# LOC424740 – Uncharacterized protein in Gallus gallus

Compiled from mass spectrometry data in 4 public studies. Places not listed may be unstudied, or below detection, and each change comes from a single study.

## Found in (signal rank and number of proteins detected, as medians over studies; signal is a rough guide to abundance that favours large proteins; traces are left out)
bursa of Fabricius (Gallus gallus with Reticuloendotheliosis virus)  rank 930 of 5600 (1 study)
DT40 cells  rank 1800 of 5100 (2 studies, 1700 to 1900)

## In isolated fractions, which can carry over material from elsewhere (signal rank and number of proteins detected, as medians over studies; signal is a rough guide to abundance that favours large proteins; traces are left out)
DT40 cells, chromatin  rank 780 of 4200 (1 study)

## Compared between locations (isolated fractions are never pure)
migrasomes (collagen) vs cell body — Gallus gallus embryo cells — 1.7x lower (n=3)
migrasomes (trypsin) vs cell body — Gallus gallus embryo cells — 2x lower (n=2)